# Cysteine and glycine-rich protein 1 (CSRP1), Macaca mulatta [A0A1D5RL74]

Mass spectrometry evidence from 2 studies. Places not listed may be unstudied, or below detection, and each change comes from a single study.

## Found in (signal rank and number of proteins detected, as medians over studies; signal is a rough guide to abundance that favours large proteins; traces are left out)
- dorsolateral prefrontal cortex  #170 of 1100 (1 study)
- primary visual cortex  #180 of 1200 (1 study)
- entorhinal cortex  #260 of 1300 (1 study)
- seminal plasma  #520 of 1600 (1 study)